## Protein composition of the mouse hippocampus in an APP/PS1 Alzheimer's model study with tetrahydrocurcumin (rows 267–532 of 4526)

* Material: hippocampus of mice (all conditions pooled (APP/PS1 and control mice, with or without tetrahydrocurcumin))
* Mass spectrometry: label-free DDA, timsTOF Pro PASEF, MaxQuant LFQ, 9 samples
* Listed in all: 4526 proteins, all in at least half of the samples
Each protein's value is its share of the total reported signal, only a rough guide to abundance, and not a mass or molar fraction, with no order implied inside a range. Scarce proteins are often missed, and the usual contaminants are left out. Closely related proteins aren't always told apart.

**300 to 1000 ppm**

* Aars1
* Abi1
* Abr
* Acsl6
* Actn1
* Actr1b
* Actr2
* Actr3b
* Add3
* Ak4
* Akap5
* Akr1a1
* Alcam
* Aldh1l1
* Aldh2
* Aldh6a1
* Alg2
* Ank3
* Anxa6
* Ap1b1
* Ap2m1
* Ap3b2
* Ap3d1
* Aqp4
* Arhgef2
* Arpc1a
* Arpc2
* Atic
* Atp6v1c1
* Atp6v1d
* Atp8a1
* Baiap2
* Bin1
* Birc6
* Bphl
* Cacna2d1
* Cadm2
* Cadm3
* Cap2
* Capza2
* Capzb
* Cbr1
* Cct4
* Cct6a
* Cct7
* Cct8
* Cdc42
* Cisd1
* Ckmt1
* Clasp2
* Cldn11
* Cmpk1
* Cndp2
* Cnksr2
* Cnrip1
* Cntnap1
* Coro2b
* Cotl1
* Cox6b1
* Csnk2a1
* Csrp1
* Ctbp1
* Ctnna2
* Ctnnb1
* Ctnnd2
* Cyb5r3
* Cycs
* Dclk1
* Ddah1
* Ddb1
* Ddt
* Ddx39b
* Dlg4
* Dnajc6
* Dnm3
* Dpysl3
* Dpysl5
* Dstn
* Dync1li1
* Eef1g
* Eif4a2
* Epb41l2
* Fbxo2
* Fh
* Flot1
* Flot2
* Fth1
* Ganab
* Gap43
* Gda
* Gdap1l1
* Gmfb
* Gmps
* Gnai2
* Gnb2
* Gphn
* Gpm6b
* Gria1
* Grin2b
* Grm5
* Gsk3b
* Gstm5
* Gstp1/Gstp2
* Hacd3
* Hadha
* Hepacam
* Hint1
* Hnrnpa1
* Hnrnpu
* Hpcal4
* Hsp90b1
* Hspa2
* Hspe1
* Hsph1
* Huwe1
* Hyou1
* Iars2
* Icam5
* Idh1
* Idh2
* Igsf8
* Ipo4
* Itpa
* Itpka
* Itsn1
* Kcnab2
* Kif1a
* Kif21a
* Kif5c
* Lancl2
* Lap3
* Letm1
* Lgi1
* Lrp1
* Lrpprc
* Lrrc7
* Lsamp
* Mag
* Map2k1
* Map6
* Mog
* Mtch2
* Mtpn
* Myh9
* Myo18a
* Nap1l1
* Nap1l4
* Napa
* Napg
* Ncan
* Ndrg2
* Ndufa12
* Ndufa13
* Ndufa4
* Ndufa5
* Ndufb4
* Ndufb6
* Ndufb9
* Ndufc2
* Ndufs3
* Ndufs8
* Ndufv2
* Necap1
* Nefh
* Nherf1
* Nipsnap2
* Nrcam
* Ogt
* Pafah1b1
* Palm
* Park7
* Pc
* Pcca
* Pcmt1
* Pde2a
* Pdxk
* Pdxp
* Pgm2l1
* Phb1
* Phf24
* Phgdh
* Phyhip
* Phyhipl
* Pi4ka
* Pip5k1c
* Plxna4
* Ppfia3
* Ppia
* Ppm1e
* Ppp1r9b
* Ppp2r2a
* Ppp3ca
* Prdx2
* Prkaca
* Prkca
* Prkce
* Psd3
* Psma2
* Psma5
* Psmd1
* Psmd11
* Psmd2
* Ptprd
* Ptprs
* Pura
* Qdpr
* Rab10
* Rab6a
* Rab7a
* Rac1/Rac2
* Ran
* Rapgef2
* Relch
* Rock2
* Rph3a
* Rpsa
* Samm50
* Sars1
* Sbf1
* Scrn1
* Septin11
* Septin3
* Septin8
* Sfxn3
* Sgip1
* Shank1
* Sirt2
* Skp1
* Slc25a11
* Slc25a4
* Slc2a3
* Slc4a10
* Slc6a1
* Snd1
* Sod1
* Srgap1
* Srgap3
* St13
* Sv2a
* Syncrip
* Syne1
* Syp
* Syt3
* Tf
* Tmod2
* Tom1l2
* Tomm22
* Tomm70
* Tppp
* Trim2
* Trio
* Ube2n
* Ube2o
* Ubr4
* Uqcrb
* Uqcrc2
* Uqcrfs1
* Uqcrh
* Usp9x
* Vcan
* Vcl
* Vdac2
* Vim
* Vps35
* Wars1
* Wasf1